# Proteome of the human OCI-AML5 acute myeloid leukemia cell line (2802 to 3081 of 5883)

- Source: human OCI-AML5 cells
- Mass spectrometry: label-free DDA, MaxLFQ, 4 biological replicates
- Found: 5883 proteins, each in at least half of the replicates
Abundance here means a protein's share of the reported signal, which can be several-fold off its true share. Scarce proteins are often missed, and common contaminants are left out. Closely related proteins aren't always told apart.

gene name	abundance (ppm)	detected in
SUZ12	37	4/4
EMC8	37	4/4
TRIP11	37	4/4
CD63	37	4/4
NUBP1	37	4/4
TMED5	37	4/4
NCDN	37	4/4
NDUFAF1	37	4/4
UBE3C	37	4/4
PSPH	37	4/4
NEK7	37	4/4
NSA2	37	4/4
AP2S1	37	4/4
SPOUT1	37	4/4
SEC62	37	4/4
PDLIM7	37	4/4
APOBEC3C	37	4/4
UBE4B	37	4/4
DNAJB6	37	4/4
TXNRD2	37	4/4
SNX12	37	4/4
CWC22	37	4/4
TARBP1	37	4/4
POLD3	37	4/4
ASPH	37	4/4
TAP2	37	4/4
DCUN1D1	37	4/4
PIK3C3	37	4/4
GALE	37	4/4
IPO8	37	4/4
LIMD2	37	4/4
MTM1	37	4/4
ATF1	37	4/4
MLH1	37	4/4
RPP30	37	4/4
NAGA	37	4/4
ELP2	37	4/4
GPX4	37	4/4
BRK1	37	4/4
VPS36	37	4/4
ACSS2	36	4/4
MYO5A	36	4/4
LARS2	36	4/4
SMC5	36	4/4
SFSWAP	36	4/4
APAF1	36	4/4
TATDN1	36	4/4
PIKFYVE	36	4/4
PLXNA1	36	2/4
WRNIP1	36	4/4
CKS1B	36	4/4
CIAO3	36	4/4
APP	36	4/4
CARS2	36	4/4
MRPS17	36	4/4
USP8	36	4/4
TNFAIP8L2	36	4/4
PAIP2	36	4/4
AAMP	36	4/4
GID8	36	4/4
SEC24B	36	4/4
TNKS1BP1	36	4/4
CLPTM1	36	4/4
FXN	36	4/4
CYB5A	36	4/4
LSS	36	4/4
DOK1	36	4/4
HERC4	36	4/4
CROCC	36	4/4
LANCL1	36	4/4
NDUFB6	36	4/4
SLC25A22	36	4/4
ZC3HAV1L	36	4/4
CERT1	36	4/4
PTRH2	36	4/4
CCDC43	36	4/4
PSTPIP2	36	4/4
TRIM65	36	4/4
RBM19	36	4/4
CPNE2	36	4/4
KNTC1	36	4/4
RTN1	36	4/4
PIH1D1	35	4/4
MRPS6	35	4/4
PGRMC2	35	4/4
CDK13	35	4/4
TOE1	35	4/4
DHODH	35	4/4
PTCD1	35	4/4
PPM1B	35	4/4
QRICH1	35	4/4
BCL2L13	35	4/4
ACBD6	35	4/4
PRCP	35	4/4
TYMP	35	4/4
CMSS1	35	4/4
BUD31	35	4/4
QTRT2	35	4/4
MRPS11	35	4/4
LSG1	35	4/4
HEBP1	35	4/4
USP4	35	4/4
KIF22	35	4/4
NBAS	35	4/4
BRD2	35	4/4
LPCAT1	35	4/4
ZNF622	35	4/4
RLIG1	35	4/4
HERC2	35	4/4
TSC22D4	35	4/4
TMT1A	35	4/4
MRPL58	34	4/4
PNO1	34	4/4
NIF3L1	34	4/4
RNF214	34	4/4
FIS1	34	4/4
TNPO2	34	4/4
THUMPD3	34	4/4
ORC2	34	4/4
NDUFS8	34	4/4
IMP4	34	4/4
PSMB9	34	4/4
PPCS	34	4/4
NUF2	34	4/4
ERMP1	34	4/4
NDUFS5	34	4/4
NOL8	34	4/4
TOMM7	34	4/4
POLR1E	34	4/4
CASP4	34	4/4
NOP53	34	4/4
EPN1	34	4/4
TIGAR	34	4/4
OGFOD1	34	4/4
VPS13A	34	4/4
SAMSN1	34	4/4
ANAPC1	34	4/4
ZMYND8	34	4/4
PRPF38A	34	4/4
RPIA	34	4/4
ALDH1B1	34	4/4
PUM2	34	4/4
GGA2	34	4/4
STAT2	34	4/4
ANKRD17	34	4/4
MRPL24	34	4/4
CCDC50	34	4/4
SMAD4	33	4/4
TTC4	33	4/4
RER1	33	4/4
TTF2	33	4/4
RPS6KA4	33	4/4
RAB5B	33	4/4
NAPG	33	4/4
UTP25	33	4/4
PTPN12	33	4/4
SNAPIN	33	4/4
VARS2	33	4/4
PRPSAP1	33	4/4
SUGP1	33	4/4
TRIP4	33	4/4
TCF25	33	4/4
VPS28	33	4/4
DHCR24	33	4/4
OSBPL1A	33	4/4
XRCC4	33	4/4
VAC14	33	4/4
UBE2Q1	33	4/4
DDX55	33	4/4
NUDCD3	33	4/4
STAT6	33	4/4
MRPS10	33	4/4
ARMC8	33	4/4
RTTN	33	2/4
PIK3CG	33	4/4
CNTRL	33	4/4
SEC11A	33	4/4
NTMT1	33	4/4
AGL	33	4/4
MRPL57	33	4/4
CREG1	33	4/4
RABGAP1L	33	4/4
CXXC1	33	4/4
ZC3H13	33	4/4
DGLUCY	33	4/4
RBBP5	33	4/4
HELLS	32	4/4
ISOC1	32	4/4
ETFDH	32	4/4
UBE2G2	32	4/4
TNFAIP8	32	4/4
OS9	32	4/4
TIMMDC1	32	4/4
CCNK	32	4/4
ASCC2	32	4/4
LNPK	32	4/4
CRTAP	32	4/4
TOR1AIP2	32	4/4
OTUD6B	32	4/4
MAGT1	32	4/4
HLA-DPB1	32	4/4
TMED3	32	4/4
HEXIM1	32	4/4
NSMAF	32	4/4
ALDH6A1	32	4/4
TRA2A	32	4/4
MARK2	32	4/4
DRG2	32	4/4
PPHLN1	32	4/4
CHTF18	32	4/4
RPUSD2	32	4/4
CDC27	32	4/4
COA4	32	4/4
DBR1	32	4/4
CHAF1B	32	4/4
ORC3	32	4/4
NELFE	32	4/4
LEMD2	32	4/4
PEA15	32	4/4
DNAJC10	32	4/4
DNAJC5	32	4/4
PPFIA1	32	4/4
INTS9	31	4/4
ATXN2	31	4/4
ANLN	31	4/4
ADPRS	31	4/4
PRMT3	31	4/4
DDX28	31	4/4
LRRC58	31	4/4
ARMC1	31	4/4
CUTC	31	4/4
SYNGR2	31	4/4
COMMD4	31	4/4
XRN1	31	4/4
TAB1	31	4/4
BAG5	31	4/4
UBE2J1	31	4/4
UBE2A	31	4/4
KRAS	31	4/4
CDK4	31	4/4
ABCB7	31	4/4
OTULINL	31	4/4
MRPL3	31	4/4
GALNT7	31	4/4
ZFP91	31	4/4
RPRD1A	31	4/4
TIMELESS	31	4/4
NUCB1	31	4/4
ALKBH2	31	4/4
SUMF2	31	4/4
CGREF1	31	4/4
VIPAS39	31	4/4
POLR1F	31	4/4
MRPS28	31	4/4
XPC	31	4/4
GNG7	31	4/4
CHRAC1	31	4/4
LEMD3	31	4/4
LGALS8	31	4/4
SRSF4	31	4/4
MRPS14	31	4/4
TMEM97	31	4/4
ENO2	31	4/4
SHMT1	31	4/4
NUDT2	31	4/4
SMC6	30	4/4
HEATR5B	30	4/4
EXOC8	30	4/4
CD38	30	4/4
ISYNA1	30	4/4
LZIC	30	4/4
WDR44	30	4/4
UBE2T	30	4/4
ZMYM4	30	4/4
MFN2	30	4/4
SLC25A12	30	4/4
CD70	30	4/4
POLR2J/POLR2J2/POLR2J3	30	4/4
GADD45GIP1	30	4/4
POLR3A	30	4/4